# CELE_T23H2.3 – Transcription termination factor 2 in Caenorhabditis elegans

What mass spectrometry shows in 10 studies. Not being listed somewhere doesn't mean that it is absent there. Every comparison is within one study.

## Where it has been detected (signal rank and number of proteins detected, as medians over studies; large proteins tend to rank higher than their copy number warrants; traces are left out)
- young adult: #1300 of 5400 (1 study)
- whole animal: #2800 of 5000 (3 studies, 1600 to 2900)
- whole organism: #2800 of 5100 (3 studies, 2500 to 3200)
- whole body: #3400 of 5100 (2 studies, 3400 to 3500)

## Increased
- whole adult C. elegans worms | day 15 vs day 1 of adulthood, wild type | 1.6x (n=4)
- 1-day-old adult Caenorhabditis elegans wild-type worms | cisplatin (300 ug/ml, 6 h) vs untreated | 1.4x (n=4)

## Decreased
- whole adult C. elegans worms | day 5 vs day 1 of adulthood, wild type | 2.4x (n=4)